# TCDM_04724, Endonuclease/exonuclease/phosphatase domain-containing protein in Trypanosoma cruzi [V5DGT6]

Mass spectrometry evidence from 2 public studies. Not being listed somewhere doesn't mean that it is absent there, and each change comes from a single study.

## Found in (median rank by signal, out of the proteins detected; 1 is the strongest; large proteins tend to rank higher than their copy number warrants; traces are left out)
- cultured cells (Trypanosoma cruzi with Rattus norvegicus); no. 1700 of 3100 (1 study)
- cultured cells; no. 2000 of 3500 (2 studies, 1900 to 2100)

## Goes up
- amastigotes vs epimastigotes — Trypanosoma cruzi Sylvio X10 amastigotes purified from infected H9-C2 cardiomyocyte cultures vs Trypanosoma cruzi Sylvio X10 epimastigotes from axenic culture — 1.6× (n=4)
- cell-derived trypomastigotes vs epimastigotes — Trypanosoma cruzi Sylvio X10 cell culture-derived trypomastigotes from infected H9-C2 cardiomyocyte cultures vs Trypanosoma cruzi Sylvio X10 epimastigotes from axenic culture — 1.3× (n=4)